== Tubulin alpha-3D chain (TUBA3D) in Homo sapiens ==

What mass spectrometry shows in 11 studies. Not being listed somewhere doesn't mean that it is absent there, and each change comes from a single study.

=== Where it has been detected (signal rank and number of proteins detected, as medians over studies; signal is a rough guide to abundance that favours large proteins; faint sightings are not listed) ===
C-33 A cells | rank 17 of 1400 (1 study)
adrenal gland | rank 32 of 3600 (1 study)
SiHa cells | rank 22 of 1400 (1 study)
thyroid | rank 37 of 2200 (1 study)
appendix | rank 38 of 2000 (1 study)
tonsil | rank 72 of 2200 (1 study)
anus | rank 82 of 2600 (1 study)
ovary | rank 89 of 2300 (1 study)
CA1 region of hippocampus | rank 140 of 5300 (1 study)
seminal vesicle | rank 86 of 1800 (1 study)
bone marrow mesenchymal stem cells | rank 730 of 4000 (1 study)
municipal wastewater influent (microbial community with Homo sapiens) | rank 2300 of 9000 (1 study)
pancreatic stellate cells | rank 1700 of 4200 (1 study)
blood platelets | rank 2000 of 4100 (1 study)
hippocampus | rank 3700 of 5300 (1 study)
white matter | rank 4400 of 6900 (1 study)

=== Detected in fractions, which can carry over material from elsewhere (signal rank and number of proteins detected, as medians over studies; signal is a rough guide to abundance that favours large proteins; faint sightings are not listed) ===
middle frontal gyrus, membranes | rank 4 of 1700 (1 study)
H69AR cells, membranes | rank 15 of 830 (1 study)
MRC-5 cells, membranes | rank 21 of 870 (1 study)

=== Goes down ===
Torin plus ATR inhibitor vs Torin alone, in cultured human cells (FamC set): 1.3-fold (n=4)